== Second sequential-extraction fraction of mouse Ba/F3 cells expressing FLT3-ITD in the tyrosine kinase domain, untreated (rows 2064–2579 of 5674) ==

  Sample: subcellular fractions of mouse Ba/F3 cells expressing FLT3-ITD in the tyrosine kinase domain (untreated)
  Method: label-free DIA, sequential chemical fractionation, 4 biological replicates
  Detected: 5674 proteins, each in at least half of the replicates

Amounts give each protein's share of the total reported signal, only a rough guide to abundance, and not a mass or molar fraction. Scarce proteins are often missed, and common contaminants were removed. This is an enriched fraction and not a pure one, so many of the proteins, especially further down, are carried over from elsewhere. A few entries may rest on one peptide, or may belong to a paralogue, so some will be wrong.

symbol	accession	abundance (ppm)	found in	usual location
Wdr11	Q8K1X1	59	4/4	cytoplasm and cytoskeleton
Seh1l	Q8R2U0	59	4/4	chromosome and centromere
Las1l	A2BE28	59	4/4	nucleus and nucleolus
Rpap3	Q9D706	59	4/4	
Hbs1l	Q69ZS7	59	4/4	cytoplasm
Aimp2	Q8R010	59	4/4	cytoplasm and cytosol
Wdr74	Q8VCG3	59	4/4	nucleus and nucleolus
Ubqln2	Q9QZM0	59	4/4	cytoplasm and nucleus
Rlim	Q9WTV7	59	4/4	nucleus
Ap3b1	Q9Z1T1	59	4/4	cytoplasmic vesicle and clathrin-coated vesicle membrane
Shc1	P98083	59	4/4	cytoplasm and cell junction
Rpia	P47968	59	4/4	
Nufip2	Q5F2E7	59	4/4	nucleus and cytoplasm
Pde3b	Q61409	59	3/4	membrane
Pgp	Q8CHP8	58	4/4	
Huwe1	Q7TMY8	58	4/4	cytoplasm and nucleus
Elmo2	Q8BHL5	58	4/4	cytoplasm and cytosol
Sp2	Q9D2H6	58	4/4	nucleus
Bhlhe40	O35185	58	4/4	cytoplasm and nucleus
Brcc3	P46737	58	4/4	nucleus and cytoplasm
Umps	P13439	58	4/4	
Slbp	P97440	58	4/4	cytoplasm and nucleus
Hspa13	Q8BM72	58	4/4	microsome and endoplasmic reticulum
Uba2	Q9Z1F9	58	4/4	cytoplasm and nucleus
Dnttip2	Q8R2M2	58	4/4	nucleus and nucleolus
Gnb1	P62874	58	4/4	
Myo1c	Q9WTI7	58	4/4	cytoplasm and nucleus
Casp6	O08738	58	4/4	cytoplasm and nucleus
Btf3l4	Q9CQH7	58	4/4	
Prkrip1	Q9CWV6	58	4/4	nucleus and nucleolus
Hadha	Q8BMS1	58	4/4	mitochondrion
Cc2d1b	Q8BRN9	58	4/4	nucleus
Ahnak	Ahnak	58	4/4	
Cbll1	Q9JIY2	58	4/4	nucleus and nucleoplasm
Papolg	Q6PCL9	58	4/4	nucleus
R3hdm1	R3hdm1	58	4/4	
Senp3	Q9EP97	58	4/4	nucleus and nucleolus
Sae1	Q9R1T2	58	4/4	nucleus
Cbx4	O55187	58	4/4	nucleus
Cnpy2	Q9QXT0	58	4/4	endoplasmic reticulum
Rbmx	Q9WV02	57	4/4	nucleus
Dst	Q91ZU6	57	3/4	cytoplasm and cytoskeleton
Pnisr	A2AJT4	57	4/4	nucleus
Mlkl	Q9D2Y4	57	4/4	cytoplasm and cell membrane
2310022A10Rik	2310022A10Rik	57	4/4	
Nifk	Q91VE6	57	4/4	nucleus and nucleolus
Usf2	Q64705	57	4/4	nucleus
Idh2	P54071	57	4/4	mitochondrion
Prep	Q9QUR6	57	4/4	cytoplasm
Spc24	Q9D083	57	4/4	nucleus and chromosome
Tmem205	Q91XE8	57	2/4	membrane
Uchl3	Q9JKB1	57	4/4	cytoplasm
Arid4b	A2CG63	57	4/4	nucleus
Ube2c	Q9D1C1	57	4/4	
Gnas	Gnas	57	4/4	
Utp18	Q5SSI6	57	4/4	nucleus and nucleolus
Armc1	Q9D7A8	57	4/4	cytoplasm and mitochondrion
Atxn2	O70305	57	4/4	cytoplasm
Dock11	A2AF47	57	4/4	
Msl2	Q69ZF8	57	4/4	nucleus and chromosome
Stx7	O70439	57	4/4	early endosome membrane
Chd1	P40201	57	4/4	nucleus and cytoplasm
Uggt1	Q6P5E4	57	4/4	endoplasmic reticulum
Rrm2	P11157	56	4/4	cytoplasm and nucleus
Atp6v0d1	P51863	56	4/4	membrane and lysosome
Arl3	Q9WUL7	56	4/4	Golgi and cytoplasm
Arih1	Q9Z1K5	56	4/4	cytoplasm and nucleus
Idh3b	Idh3b	56	4/4	
Plekhh2	Q8C115	56	3/4	cytoplasm and cytoskeleton
Taf6	Q62311	56	4/4	nucleus
Nipbl	Q6KCD5	56	4/4	nucleus and chromosome
Arf4	P61750	56	4/4	Golgi and membrane
Eps8	Q08509	56	4/4	cytoplasm and cell cortex
FAM120A	Q6A0A9	56	4/4	cytoplasm and cell membrane
Plekha5	Plekha5	56	4/4	
Fosl2	P47930	56	4/4	nucleus
Ranbp2	Q9ERU9	56	4/4	nucleus and nuclear pore complex
Cog4	Q8R1U1	56	4/4	cytoplasm and cytosol
Stat1	P42225	56	4/4	cytoplasm and nucleus
Kti12	Q9D1R2	56	4/4	
Nsmce4a	Nsmce4a	56	4/4	
Rbx1	P62878	56	4/4	cytoplasm and nucleus
Rin3	P59729	56	4/4	cytoplasm and cytoplasmic vesicle
Rreb1	Q3UH06	56	4/4	nucleus
Ska1	Q9CPV1	55	4/4	cytoplasm and cytoskeleton
Ddx41	Q91VN6	55	4/4	nucleus and cytoplasm
Gtse1	Q8R080	55	4/4	cytoplasm and cytoskeleton
Anxa7	Q07076	55	4/4	
Ddx18	Q8K363	55	4/4	nucleus and nucleolus
Mark2	Q05512	55	4/4	cell membrane and lateral cell membrane
Pih1d1	Q9CQJ2	55	4/4	nucleus
Cog1	Q9Z160	55	4/4	Golgi
Rrm1	P07742	55	4/4	cytoplasm
Bax	Q07813	55	4/4	mitochondrion and cytoplasm
Utp3	Q9JI13	55	4/4	nucleus and nucleolus
Nsmce3	Q9CPR8	55	4/4	cytoplasm and nucleus
Tada2b	Tada2b	55	4/4	
Lrrfip1	Q3UZ39	55	4/4	nucleus and cytoplasm
Rab5a	Q9CQD1	55	4/4	cell membrane and early endosome membrane
Ice1	E9Q286	55	4/4	nucleus and cajal body
Nup98	Q6PFD9	55	4/4	nucleus and nuclear pore complex
Nop53	Q8BK35	55	4/4	nucleus and nucleolus
Ngp	O08692	55	4/4	secreted and cytoplasmic granule
Med12	A2AGH6	55	4/4	nucleus
Tada1	Q99LM9	55	4/4	nucleus
Ak3	Q9WTP7	55	4/4	mitochondrion
Ccdc50	Q810U5	55	4/4	cytoplasm
Nkiras2	Q9CR56	55	4/4	cytoplasm
Sbno1	Q689Z5	55	4/4	nucleus
Prkdc	P97313	55	4/4	nucleus and nucleolus
Nsrp1	Q5NCR9	54	4/4	nucleus
Ccdc58	Ccdc58	54	4/4	
Map2k3	O09110	54	4/4	
Rab4a	P56371	54	3/4	membrane and cytoplasm
Mnat1	P51949	54	4/4	nucleus
Ctnna1	P26231	54	4/4	cytoplasm and cytoskeleton
Dhx8	A2A4P0	54	4/4	nucleus
Gsk3b	Q9WV60	54	4/4	cytoplasm and nucleus
Tsr2	Q8C8T8	54	4/4	
Prmt5	Q8CIG8	54	4/4	cytoplasm and nucleus
Pex19	Q8VCI5	54	4/4	cytoplasm and peroxisome
Lamp1	P11438	54	4/4	lysosome and endosome membrane
Vac14	Q80WQ2	54	4/4	endosome membrane and microsome membrane
Itga4	Q00651	54	4/4	membrane
Trim24	Q64127	54	4/4	nucleus and cytoplasm
Kif5b	Q61768	54	4/4	cytoplasm and cytoskeleton
Arhgap11a	Q80Y19	54	4/4	nucleus
Wdr89	Q9D0R9	54	4/4	
Xpot	Q9CRT8	54	4/4	nucleus and cytoplasm
Cars	Cars	54	4/4	
Znf598	Q80YR4	53	4/4	cytoplasm and cytosol
Phc2	Q9QWH1	53	4/4	nucleus
Gopc	Q8BH60	53	4/4	cytoplasm and Golgi
Cbfa2t3	O54972	53	4/4	nucleus and nucleolus
Asah1	Q9WV54	53	4/4	lysosome and secreted
Fut8	Q9WTS2	53	4/4	Golgi
Spty2d1	Q68FG3	53	4/4	nucleus and nucleolus
Ercc4	Q9QZD4	53	4/4	nucleus and chromosome
Tubb3	Q9ERD7	53	4/4	cytoplasm and cytoskeleton
Pias2	Q8C5D8	53	4/4	nucleus and pml body
Znf622	Q91VY9	53	4/4	cytoplasm and nucleus
Eml4	Q3UMY5	53	4/4	cytoplasm and cytoskeleton
Spn	P15702	53	4/4	membrane and cell projection
Sdad1	Q80UZ2	53	4/4	nucleus and nucleolus
Zfp292	Q9Z2U2	53	3/4	nucleus
Lsm14b	Q8CGC4	53	4/4	cytoplasm and cytoplasmic ribonucleoprotein granule
Bicd2	Q921C5	53	4/4	Golgi and cytoplasm
Haus5	Q9D786	53	4/4	cytoplasm and cytoskeleton
Hexim1	Q8R409	53	4/4	nucleus and cytoplasm
Plp2	Q9R1Q7	53	4/4	membrane
Rer1	Q9CQU3	53	4/4	Golgi
Pym1	Q8CHP5	53	4/4	cytoplasm and nucleus
Cdca3	Q99M54	53	4/4	cytoplasm and cytosol
Polr2g	P62488	53	4/4	nucleus
Myl12a	Myl12a	53	4/4	
Taf6l	Q8R2K4	53	4/4	nucleus
Glyr1	Q922P9	52	4/4	nucleus and chromosome
Cbx2	P30658	52	4/4	nucleus and chromosome
Napg	Q9CWZ7	52	4/4	membrane and Golgi
Eif2ak2	Q03963	52	4/4	cytoplasm and nucleus
Necap1	Q9CR95	52	4/4	cytoplasmic vesicle and clathrin-coated vesicle membrane
Ythdc1	E9Q5K9	52	4/4	nucleus
Vps37b	Q8R0J7	52	4/4	late endosome membrane
Psmb8	P28063	52	4/4	cytoplasm and nucleus
Brms1	Q99N20	52	4/4	nucleus and cytoplasm
Ap3m1	Q9JKC8	52	4/4	Golgi and cytoplasmic vesicle membrane
Chordc1	Q9D1P4	52	4/4	
Sar1b	Q9CQC9	52	4/4	endoplasmic reticulum and Golgi
Nedd1	P33215	52	4/4	cytoplasm and cytoskeleton
Drg2	Q9QXB9	52	4/4	nucleus and cytoplasm
Rab15	Q8K386	52	2/4	cell membrane
Mybl2	P48972	52	4/4	nucleus
Vcpip1	Q8CDG3	52	4/4	nucleus and cytoplasm
Cmss1	Q9CZT6	52	4/4	
Gys1	Q9Z1E4	52	4/4	
Zc3hav1l	Q8BFR1	52	4/4	
Taf12	Q8VE65	52	4/4	nucleus
Rnh1	Q91VI7	52	4/4	cytoplasm and nucleus
Carnmt1	Q80UY1	52	4/4	cytoplasm and cytosol
Dffb	O54788	52	4/4	cytoplasm and nucleus
Mdc1	Q5PSV9	52	4/4	nucleus and chromosome
Smg9	Q9DB90	52	4/4	
Mylk	Q6PDN3	52	4/4	cytoplasm and cell projection
Ppp1r18	Q8BQ30	51	4/4	cytoplasm and cytoskeleton
Ppat	Q8CIH9	51	4/4	
Bptf	Bptf	51	4/4	
Eif2b5	Q8CHW4	51	4/4	cytoplasm and cytosol
Usp5	P56399	51	4/4	cytoplasm and stress granule
Cenpf	Cenpf	51	4/4	
Ncstn	P57716	51	4/4	membrane and cytoplasmic vesicle membrane
Nt5c	Q9JM14	51	4/4	cytoplasm
Phf23	Q8BSN5	51	4/4	nucleus and cytoplasm
Setd3	Q91WC0	51	4/4	cytoplasm and nucleus
Kansl1	Q80TG1	51	4/4	nucleus and chromosome
Zmym4	A2A791	51	4/4	
Gcc1	Q9D4H2	51	4/4	cytoplasm and Golgi
Taf7	Q9R1C0	51	4/4	nucleus
Wdr76	A6PWY4	51	4/4	
Phf10	Q9D8M7	51	4/4	nucleus
Med22	Q62276	51	4/4	nucleus
Gpd2	Q64521	51	2/4	mitochondrion
Def6	Q8C2K1	51	4/4	cytoplasm and cell membrane
Eif2b3	Eif2b3	51	4/4	
Lyn	P25911	51	4/4	cell membrane and nucleus
Prdm10	Q3UTQ7	51	4/4	nucleus
Pla2g4a	P47713	51	4/4	cytoplasm and Golgi
Dcun1d1	Q9QZ73	51	4/4	nucleus and cytoplasm
Jak3	Q62137	51	4/4	endomembrane system and cytoplasm
Ubp1	Q811S7	50	4/4	nucleus
Usp3	Q91W36	50	4/4	nucleus and cytoplasm
Ndufs4	Q9CXZ1	50	3/4	mitochondrion
Imp3	Q921Y2	50	4/4	nucleus and nucleolus
Nsd2	Q8BVE8	50	4/4	nucleus and chromosome
Asns	Q61024	50	4/4	
Htra2	Q9JIY5	50	4/4	mitochondrion
Haus3	Q8QZX2	50	4/4	cytoplasm and cytoskeleton
Bola1	Q9D8S9	50	4/4	mitochondrion
Itch	Q8C863	50	4/4	cell membrane and cytoplasm
Swap70	Q6A028	50	4/4	cytoplasm and cell membrane
Exoc8	Q6PGF7	50	4/4	cytoplasm and perinuclear region
Myo5a	Q99104	50	4/4	
Cul2	Q9D4H8	50	4/4	nucleus
Ndc80	Q9D0F1	50	4/4	nucleus and chromosome
Anxa11	P97384	50	4/4	cytoplasm and melanosome
Pms2	P54279	50	4/4	nucleus
Gpx4	O70325	49	4/4	mitochondrion and cytoplasm
Dhx37	Dhx37	49	4/4	
Arrdc1	Q99KN1	49	4/4	cell membrane
Yeats4	Q9CR11	49	4/4	nucleus
Akap8	Q9DBR0	49	4/4	nucleus and nucleolus
Pik3cd	O35904	49	4/4	cytoplasm
Ube4a	E9Q735	49	4/4	cytoplasm
Hdac3	O88895	49	4/4	nucleus and chromosome
Mafg	O54790	49	4/4	nucleus
Scyl1	Q9EQC5	49	4/4	cytoplasm and cytoskeleton
Bard1	O70445	49	4/4	nucleus and cytoplasm
Aamp	Aamp	49	4/4	
Gtf2h2	Q9JIB4	49	4/4	nucleus
Spata5	Spata5	49	4/4	
E2f4	Q8R0K9	49	4/4	nucleus
Rbm12b2	Q66JV4	49	4/4	
Ppp4r2	Q0VGB7	49	4/4	cytoplasm and cytoskeleton
Rnaseh1	O70338	49	4/4	cytoplasm
Tlk2	O55047	49	4/4	nucleus and nucleoplasm
Scrib	Q80U72	49	4/4	cell membrane and cell junction
Nsmce1	Q9D720	49	4/4	nucleus and chromosome
Rap1a	P62835	49	4/4	cell membrane and cell junction
Irak3	Q8K4B2	48	4/4	cytoplasm and nucleus
Pbx3	O35317	48	4/4	nucleus
Nab1	Q61122	48	4/4	nucleus
Mvd	Q99JF5	48	4/4	cytoplasm
Gnl2	Q99LH1	48	4/4	nucleus and nucleolus
Eif1ad	Q3THJ3	48	4/4	nucleus
Pdzd11	Q9CZG9	48	4/4	cytoplasm and cell junction
Ppp2r2a	Q6P1F6	48	4/4	
Vps45	P97390	48	4/4	Golgi and endosome membrane
Psme2	P97372	48	4/4	
Acaa2	Q8BWT1	48	4/4	mitochondrion
Lrrfip2	Q91WK0	48	4/4	
Hsbp1	Q9CQZ1	48	4/4	nucleus
Nuf2	Q99P69	48	4/4	nucleus and chromosome
Tjp2	Q9Z0U1	48	4/4	cell junction and adherens junction
Jmjd6	Q9ERI5	48	4/4	nucleus and nucleoplasm
Plekha2	Q9ERS5	48	4/4	cytoplasm and cell membrane
Grhpr	Q91Z53	48	4/4	
Ctcf	Q61164	48	4/4	nucleus and nucleoplasm
Mnt	O08789	48	4/4	nucleus
Rpp40	Q8R1F9	48	4/4	nucleus and nucleolus
Ccdc43	Q9CR29	48	4/4	
Dnm1l	Q8K1M6	48	4/4	cytoplasm and cytosol
Dnajc10	Q9DC23	48	4/4	endoplasmic reticulum
Vipas39	Q8BGQ1	48	4/4	cytoplasm and cytoplasmic vesicle
Dcps	Q9DAR7	48	4/4	cytoplasm and nucleus
Plod1	Q9R0E2	48	4/4	rough endoplasmic reticulum membrane
Atf7	Q8R0S1	47	4/4	nucleus and nucleoplasm
Zfr	O88532	47	4/4	nucleus and cytoplasm
Vps4b	P46467	47	4/4	late endosome membrane
Med18	Q9CZ82	47	4/4	nucleus
Vps33b	P59016	47	4/4	late endosome membrane and lysosome
Trerf1	Q8BXJ2	47	4/4	nucleus
Tbc1d10b	Q8BHL3	47	4/4	cytoplasm
Pbk	Q9JJ78	47	4/4	
Dok1	P97465	47	4/4	cytoplasm and nucleus
Gmeb1	Q9JL60	47	4/4	nucleus and cytoplasm
Sltm	Q8CH25	47	4/4	nucleus
Pik3r4	Q8VD65	47	4/4	late endosome and cytoplasmic vesicle
Adprhl2	Adprhl2	47	4/4	
Ss18	Q62280	47	4/4	nucleus
Cisd3	B1AR13	47	4/4	mitochondrion
Rnf213	E9Q555	47	4/4	cytoplasm and cytosol
Vps41	Q5KU39	47	4/4	endosome membrane and late endosome membrane
Eno3	P21550	47	2/4	cytoplasm
Ldah	Q8BVA5	47	4/4	lipid droplet and endoplasmic reticulum
Nfatc2ip	O09130	47	4/4	nucleus and cytoplasm
Trappc1	Q5NCF2	47	4/4	Golgi and endoplasmic reticulum
Eml2	Q7TNG5	47	4/4	cytoplasm and cytoskeleton
Nr2c1	Q505F1	47	4/4	nucleus and pml body
Senp6	Q6P7W0	47	4/4	nucleus
Hmbox1	Q8BJA3	46	4/4	nucleus and cytoplasm
Rps6ka3	P18654	46	4/4	nucleus and cytoplasm
Wdr12	Q9JJA4	46	4/4	nucleus and nucleolus
Zc3hc1	Q80YV2	46	4/4	nucleus
Dtd2	Q8BHA3	46	4/4	cytoplasm
Dnajb6	O54946	46	4/4	cytoplasm and perinuclear region
Spag7	Q7TNE3	46	4/4	nucleus
Esrra	O08580	46	4/4	nucleus and cytoplasm
Cog6	Q8R3I3	46	4/4	Golgi
Med7	Q9CZB6	46	4/4	nucleus
Eif2b2	Q99LD9	46	4/4	cytoplasm and cytosol
Gon4l	Q9DB00	46	4/4	nucleus
Tsnax	Q9QZE7	46	4/4	cytoplasm and perinuclear region
Pitrm1	Q8K411	46	4/4	mitochondrion
Stam2	O88811	46	4/4	cytoplasm and early endosome membrane
Fam91a1	Q3UVG3	46	4/4	Golgi and cytoplasmic vesicle
Phf21a	Q6ZPK0	46	4/4	nucleus
Rprd2	Q6NXI6	46	4/4	
Acy1	Q99JW2	46	4/4	cytoplasm
Nck2	O55033	46	4/4	cytoplasm and endoplasmic reticulum
Taf10	Q8K0H5	46	4/4	nucleus
Dmxl1	Q6PNC0	46	4/4	
Tmed2	Q9R0Q3	46	4/4	cytoplasmic vesicle membrane and cytoplasmic vesicle
Mtmr6	Q8VE11	46	4/4	cytoplasm and endoplasmic reticulum
Mtor	Q9JLN9	46	4/4	lysosome and endoplasmic reticulum
Rab27a	Q9ERI2	46	4/4	membrane and melanosome
Erc1	Q99MI1	46	4/4	cytoplasm and cytoskeleton
Dnajc13	Dnajc13	46	4/4	
Orc1	Q9Z1N2	46	4/4	nucleus
Paip2	Q9D6V8	46	4/4	cytoplasm
Thumpd1	Q99J36	46	4/4	
Git2	Q9JLQ2	46	4/4	
Snapin	Q9Z266	46	4/4	membrane and cytoplasm
Rcn1	Q05186	46	4/4	endoplasmic reticulum
Iap	Iap	46	4/4	
Pbx2	O35984	45	4/4	nucleus
Tmed5	Q9CXE7	45	4/4	endoplasmic reticulum and Golgi
Arhgap1	Q5FWK3	45	4/4	cytoplasm
Eci1	P42125	45	4/4	mitochondrion
Pecam1	Q08481	45	4/4	cell membrane and membrane raft
Tes	P47226	45	4/4	cytoplasm and cell junction
Med19	Q8C1S0	45	4/4	nucleus
Znrd1	Znrd1	45	4/4	
Zbtb33	Q8BN78	45	4/4	nucleus
Tollip	Q9QZ06	45	4/4	cytoplasm and endosome
Csnk1d	Q9DC28	45	4/4	cytoplasm and nucleus
Ccdc97	Q9DBT3	45	4/4	nucleus
Snip1	Q8BIZ6	45	4/4	nucleus
Sgpl1	Q8R0X7	45	4/4	endoplasmic reticulum
Pcid2	Q8BFV2	45	4/4	cytoplasm and nucleus
Rab3gap2	Q8BMG7	45	4/4	cytoplasm and endoplasmic reticulum
Polr2d	Q9D7M8	45	4/4	nucleus
Cetn2	Q9R1K9	45	4/4	cytoplasm and cytoskeleton
Glg1	Q61543	45	4/4	cell membrane and Golgi
Slc39a8	Q91W10	45	4/4	cell membrane and apical cell membrane
Lancl1	O89112	45	4/4	cytoplasm and cell membrane
Ube2v2	Q9D2M8	45	4/4	
Kdm1b	Q8CIG3	45	4/4	nucleus and chromosome
Mcfd2	Q8K5B2	45	4/4	endoplasmic reticulum and Golgi
Spout1	Q3UHX9	45	4/4	cytoplasm and cytoskeleton
Exosc3	Q7TQK4	45	4/4	cytoplasm and nucleus
Cog2	Q921L5	45	4/4	Golgi
Dhx35	Dhx35	45	4/4	
Zmym3	Q9JLM4	45	4/4	nucleus
Samhd1	Q60710	45	4/4	nucleus and chromosome
Znf143	O70230	45	4/4	nucleus
Hspa1l	P16627	44	3/4	
Cog3	Q8CI04	44	4/4	Golgi
Mapk14	P47811	44	4/4	cytoplasm and nucleus
Cir1	Q9DA19	44	4/4	nucleus and cytoplasm
S100a13	P97352	44	4/4	cytoplasm and secreted
Get4	Q9D1H7	44	4/4	cytoplasm and cytosol
Ppp6r3	Q922D4	44	4/4	cytoplasm and nucleus
Mis12	Q9CY25	44	4/4	chromosome and centromere
Clpp	O88696	44	4/4	mitochondrion
Rbm7	Q9CQT2	44	4/4	nucleus and nucleoplasm
Adar	Q99MU3	44	4/4	cytoplasm and nucleus
Zbtb16	Zbtb16	44	4/4	
Pomp	Q9CQT5	44	4/4	cytoplasm and cytosol
Thap11	Q9JJD0	44	4/4	nucleus and cytoplasm
Paip1	Q8VE62	44	4/4	cytoplasm
Foxj3	Q8BUR3	44	4/4	nucleus
Pfdn5	Q9WU28	44	4/4	nucleus
Arhgef7	Q9ES28	44	4/4	cell junction and focal adhesion
Taok1	Q5F2E8	44	4/4	cytoplasm
Papola	Q61183	44	4/4	nucleus
Naa35	Q6PHQ8	44	4/4	cytoplasm
Mpo	P11247	44	4/4	lysosome
Ccdc124	Q9D8X2	44	4/4	cytoplasm and cytoskeleton
Kat8	Q9D1P2	44	4/4	nucleus and chromosome
Sp3	O70494	44	4/4	nucleus and pml body
Srfbp1	Q9CZ91	44	4/4	cytoplasm and perinuclear region
Adgrg1	Q8K209	44	4/4	cell membrane and secreted
Pcmt1	P23506	44	4/4	cytoplasm and cytosol
Tcf19	Q99KJ5	44	4/4	nucleus
Pop1	Pop1	44	4/4	
Myg1	Q9JK81	44	4/4	nucleus and nucleoplasm
Ldb1	P70662	43	4/4	nucleus
Pi4ka	E9Q3L2	43	4/4	cytoplasm and cell membrane
Cog7	Q3UM29	43	4/4	Golgi
Palm	Q9Z0P4	43	4/4	cell membrane and cell projection
Idh3g	P70404	43	4/4	mitochondrion
Ralgapa1	Q6GYP7	43	4/4	cytoplasm and nucleus
Smc6	Q924W5	43	4/4	nucleus and chromosome
Zzz3	Q6KAQ7	43	4/4	nucleus
Gnpnat1	Q9JK38	43	4/4	Golgi and endosome membrane
Arhgef6	Q8K4I3	43	4/4	cell projection and lamellipodium
Dpp3	Q99KK7	43	4/4	cytoplasm and cytosol
Asxl2	Q8BZ32	43	4/4	nucleus
Igfbp4	P47879	43	4/4	secreted
Pias1	O88907	43	4/4	nucleus and pml body
Map4k5	Q8BPM2	43	4/4	cytoplasm
Inip	Q3TXT3	43	4/4	nucleus
Rbm38	Q62176	43	4/4	cytoplasm and cytosol
Atf2	P16951	43	4/4	nucleus and cytoplasm
Plod3	Q9R0E1	42	4/4	rough endoplasmic reticulum and endoplasmic reticulum
Supt3	Supt3	42	4/4	
Srsf10	Q9R0U0	42	4/4	nucleus
Eif1b	Q9CXU9	42	4/4	
Gaa	P70699	42	4/4	lysosome
Lin37	Q9D8N6	42	4/4	
Cit	P49025	42	4/4	cytoplasm
Utp15	Q8C7V3	42	4/4	nucleus and nucleolus
Fxr2	Q9WVR4	42	4/4	cytoplasm and cytoplasmic ribonucleoprotein granule
Cnot6l	Q8VEG6	42	4/4	cytoplasm and nucleus
Dennd4b	Q3U1Y4	42	4/4	Golgi
Polr2i	P60898	42	4/4	nucleus and nucleolus
2410004B18Rik	2410004B18Rik	42	4/4	
Mgrn1	Q9D074	42	3/4	early endosome and cytoplasm
Lgals3bp	Q07797	42	4/4	secreted and extracellular space
Stxbp2	Q64324	42	4/4	
Tcf12	Q61286	42	4/4	nucleus
Fbrs	Q8R089	42	4/4	
Eif2b1	Q99LC8	42	4/4	cytoplasm and cytosol
Isyna1	Q9JHU9	42	4/4	cytoplasm
Trappc4	Q9ES56	42	4/4	postsynaptic cell membrane and Golgi
Naa30	Q8CES0	42	4/4	cytoplasm and nucleus
Fibp	Q9JI19	42	4/4	nucleus and endomembrane system
Mat2b	Q99LB6	42	4/4	
Xpo5	Q924C1	42	4/4	nucleus and cytoplasm
Nfkb2	Q9WTK5	42	4/4	nucleus and cytoplasm
Akap13	E9Q394	42	4/4	cytoplasm and cytosol
Nmi	O35309	42	4/4	cytoplasm and nucleus
Zfand1	Q8BFR6	42	4/4	cytoplasm and stress granule
Rrp15	Q9CYX7	42	4/4	
Ddx27	Q921N6	42	4/4	nucleus and nucleolus
Ercc1	P07903	42	4/4	nucleus
Pum1	Q80U78	42	4/4	cytoplasm and p-body
Pdhb	Q9D051	42	4/4	mitochondrion
Dctn5	Q9QZB9	42	4/4	cytoplasm and cytoskeleton
Chek1	O35280	42	4/4	nucleus and chromosome
Utp6	Q8VCY6	42	4/4	nucleus and nucleolus
Atf7ip	Q7TT18	42	4/4	nucleus
Pum2	Q80U58	41	4/4	cytoplasm and cytoplasmic granule
Rad54l	P70270	41	4/4	nucleus
Pdlim1	O70400	41	4/4	cytoplasm and cytoskeleton
Chd3	Chd3	41	4/4	
Mical1	Q8VDP3	41	4/4	cytoplasm and cytoskeleton
Kif18b	Q6PFD6	41	4/4	nucleus and cytoplasm
Nup155	Q99P88	41	4/4	nucleus and nuclear pore complex
Trappc2l	Q9JME7	41	4/4	cytoplasm and perinuclear region
Banp	Q8VBU8	41	4/4	nucleus and cytoplasm
Rnf114	Q9ET26	41	4/4	cytoplasm and nucleus
Apaf1	O88879	41	4/4	cytoplasm
Bag5	Q8CI32	41	4/4	
Wdr75	Q3U821	41	4/4	nucleus and nucleolus
Haus6	Haus6	41	4/4	
Sbf1	Q6ZPE2	41	4/4	cytoplasm and perinuclear region
Sgo2	Sgo2	41	4/4	
Zfp280b	Zfp280b	41	4/4	
Cltb	Q6IRU5	40	4/4	cytoplasmic vesicle membrane and membrane
Psmd5	Q8BJY1	40	4/4	
Nup88	Q8CEC0	40	4/4	nucleus and nuclear pore complex
Rasa3	Q60790	40	4/4	
Spc25	Q3UA16	40	4/4	nucleus and chromosome
Ppan	Q91YU8	40	4/4	nucleus and nucleolus
Med26	Q7TN02	40	4/4	nucleus
Samd1	D3YXK1	40	4/4	nucleus and chromosome
Diaph2	O70566	40	4/4	
Hgs	Q99LI8	40	4/4	cytoplasm and early endosome membrane
Impad1	Impad1	40	4/4	
Nbeal2	Q6ZQA0	40	4/4	endoplasmic reticulum
C1d	O35473	40	4/4	nucleus and cytoplasm
Brip1	Q5SXJ3	40	4/4	nucleus and cytoplasm
Tpm4	Q6IRU2	40	4/4	cytoplasm and cytoskeleton
Aak1	Q3UHJ0	40	4/4	cell membrane and membrane
Tbk1	Q9WUN2	40	4/4	cytoplasm
Espl1	P60330	40	4/4	cytoplasm and nucleus
Arhgap6	O54834	40	4/4	cytoplasm
Vav1	P27870	40	4/4	
Bid	P70444	40	4/4	cytoplasm and mitochondrion
Ascc3	E9PZJ8	39	4/4	nucleus and cytoplasm
Map4k1	P70218	39	4/4	
Eif4e2	Q8BMB3	39	4/4	cytoplasm and p-body
Taf5l	Q91WQ5	39	4/4	nucleus
Acads	Q07417	39	4/4	mitochondrion
Naxe	Q8K4Z3	39	4/4	mitochondrion and secreted
Syk	P48025	39	4/4	cell membrane and cytoplasm
Wdr3	Q8BHB4	39	4/4	nucleus and nucleolus
Clasrp	Q8CFC7	39	4/4	nucleus and nucleoplasm
Alad	P10518	39	4/4	cytoplasm and cytosol
Arhgap5	P97393	39	4/4	cytoplasm and cell membrane
Tex10	Q3URQ0	39	4/4	nucleus and nucleolus
Pkn2	Q8BWW9	39	4/4	cytoplasm and nucleus
Tagln3	Q9R1Q8	39	3/4	
Zbtb7b	Q64321	39	4/4	nucleus
Taf8	Q9EQH4	39	4/4	nucleus and cytoplasm
Plbd2	Q3TCN2	39	4/4	lysosome
Trip11	Trip11	39	4/4	
Mettl16	Q9CQG2	39	4/4	nucleus and cytoplasm
Inpp4a	Q9EPW0	39	3/4	early endosome membrane and recycling endosome membrane
Cdk2ap1	O35207	39	4/4	nucleus and chromosome
Dera	Q91YP3	39	4/4	cytoplasm and cytoplasmic granule
Vamp3	P63024	39	4/4	early endosome membrane and recycling endosome membrane
Upf3b	Upf3b	39	4/4	
Slc16a1	P53986	39	4/4	cell membrane and basolateral cell membrane
Lap3	Q9CPY7	39	4/4	cytoplasm
Gls	D3Z7P3	39	4/4	mitochondrion and cytoplasm